## Escherichia coli ptsH (Phosphocarrier protein HPr)

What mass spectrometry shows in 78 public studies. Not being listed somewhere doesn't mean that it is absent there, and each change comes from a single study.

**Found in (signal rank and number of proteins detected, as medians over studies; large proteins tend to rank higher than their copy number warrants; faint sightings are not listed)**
  cultured cells (Escherichia coli with Escherichia phage hildybeyeler) | no. 120 of 2400 (1 study)
  cultured cells (Escherichia coli with Eggerthella lenta) | no. 89 of 1300 (1 study)
  cultured cells (Escherichia coli with Escherichia virus T7) | no. 220 of 2700 (1 study)
  cultured cells | no. 220 of 1600 (68 studies, middle half 110 to 320)
  cultured cells (Escherichia coli with Piromyces finnis) | no. 280 of 1600 (1 study)
  adhered cells | no. 290 of 1000 (1 study)
  biofilm | no. 520 of 2100 (2 studies, 120 to 930)
  SNU-C5 cells (Homo sapiens with Escherichia coli) | no. 3500 of 9100 (1 study)

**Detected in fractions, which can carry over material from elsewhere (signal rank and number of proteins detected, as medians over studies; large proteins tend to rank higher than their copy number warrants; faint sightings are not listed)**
  cultured cells, soluble fraction | no. 81 of 2100 (1 study)
  cultured cells, cell surface | no. 160 of 700 (1 study)
  culture medium (Escherichia phage lambda with Escherichia coli) | no. 260 of 1500 (1 study)
  cultured cells, insoluble fraction | no. 550 of 2100 (1 study)

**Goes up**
  editing-deficient IleRS vs wild-type IleRS, both with clpB deletion and valine added [Escherichia coli K-12 cells]: 1.9× (n=4)
  valine added vs no addition, editing-deficient IleRS [Escherichia coli K-12 cells]: 1.5× (n=4)
  norvaline added vs no addition, editing-deficient IleRS [Escherichia coli K-12 cells]: 1.7× (n=4)
  fur ryhB double deletion vs wild type, anaerobic growth [Escherichia coli K-12 MG1655 cells grown in MOPS glucose minimal medium]: 1.9× (n=3)
  40S particles vs 50S particles, both in rneΔMTS strain [40S particles from sucrose gradients of Escherichia coli K-12 cells vs 50S ribosomal particles from sucrose gradients of Escherichia coli K-12 cells]: quantified only in 40S mutant (n=4)
  sdsR deletion vs wild type [Escherichia coli K-12 MG1655 cells grown in Gutnick minimal medium and nitrogen-starved for 24 h]: 1.3× (n=3)
  nitroxoline-resistant mutant M1 vs wild type [Escherichia coli ATCC 25922 grown to early stationary phase in Mueller-Hinton broth]: 2× (n=4)
  nitroxoline-resistant mutant M7 vs wild type [Escherichia coli ATCC 25922 grown to early stationary phase in Mueller-Hinton broth]: 2.4× (n=4)
  tusA deletion vs wild type [Escherichia coli BW25113 cells grown anaerobically in LB with nitrate]: 1.5× (n=3)
  mnmA deletion vs wild type [Escherichia coli BW25113 cells grown anaerobically in LB with nitrate]: 1.6× (n=3)
  evolved K4Me1 vs K4e parental strain [engineered formatotrophic Escherichia coli K4 strains]: 1.6× (n=3)
  EPEC-0 infection (2 h) vs uninfected [human SNU-C5 colorectal cancer cells]: 11× (n=2)
  EPEC-1 infection (2 h) vs uninfected [human SNU-C5 colorectal cancer cells]: 56× (n=2)
  EPEC-2 infection (2 h) vs uninfected [human SNU-C5 colorectal cancer cells]: 46× (n=2)
  EPEC-1 TirAA infection (2 h) vs uninfected [human SNU-C5 colorectal cancer cells]: 71× (n=2)

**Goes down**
  dnaKJ deletion vs wild type [Escherichia coli MG1655 cells grown in LB]: 1.5× (n=2)
  dnaKJ and lon deletion vs wild type [Escherichia coli MG1655 cells grown in LB]: 1.6× (n=2)
  aerobic vs anaerobic growth, wild type [uropathogenic Escherichia coli CFT073 cells grown in MOPS glucose minimal medium]: 2.6× (n=3)
  90 min outgrowth vs stationary phase (0 min) [Escherichia coli K-12 cells growing in LB]: 1.7× (n=2)
  20S particles vs 30S particles, both in rneΔMTS strain [20S particles from sucrose gradients of Escherichia coli K-12 cells vs 30S ribosomal particles from sucrose gradients of Escherichia coli K-12 cells]: 3× (n=3)
  evolved K4Me1 vs K4e parental strain, during mevalonate production [engineered formatotrophic Escherichia coli K4 strains carrying the mevalonate pathway plasmid]: 1.8× (n=4)
  evolved K4Me2 vs K4e parental strain, during mevalonate production [engineered formatotrophic Escherichia coli K4 strains carrying the mevalonate pathway plasmid]: 2.3× (n=4)

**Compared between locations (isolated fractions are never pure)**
  outer membrane vesicles vs parent whole bacteria [Escherichia coli cultured cells]: 5.7× lower (n=3)